Title: Human plasma metabolites 4 hours into saline infusion compared with pre-infusion in adults with overweight or obesity

In the placebo arm of a glucagon trial, adults with overweight or obesity received an intravenous saline infusion. Plasma taken 4 hours after the start was compared with plasma taken half an hour before. The later sample was drawn later in the day and not in the overnight fasted state, so this comparison captures time-of-day and feeding effects rather than any drug action.

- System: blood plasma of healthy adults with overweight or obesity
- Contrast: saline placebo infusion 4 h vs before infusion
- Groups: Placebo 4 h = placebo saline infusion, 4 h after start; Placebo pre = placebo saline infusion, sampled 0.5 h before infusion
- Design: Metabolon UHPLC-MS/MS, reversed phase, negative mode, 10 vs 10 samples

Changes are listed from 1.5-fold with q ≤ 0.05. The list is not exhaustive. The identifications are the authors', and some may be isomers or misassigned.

Of 274 compounds tested, none was higher and 5 lower in “Placebo 4 h” than in “Placebo pre”.

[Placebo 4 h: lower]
Compound	Fold	Same direction in
2-Aminophenol sulfate	2.1x	9/10
Cortisol	2x	10/10
Catechol sulfate	1.8x	10/10
Guaiacol sulfate	1.6x	10/10
Cortisone	1.6x	9/10

Cortisol and cortisone are lower later in the day, consistent with their normal diurnal fall from a morning peak. The lower phenolic sulfates, such as catechol and guaiacol sulfate, are probably diet-derived.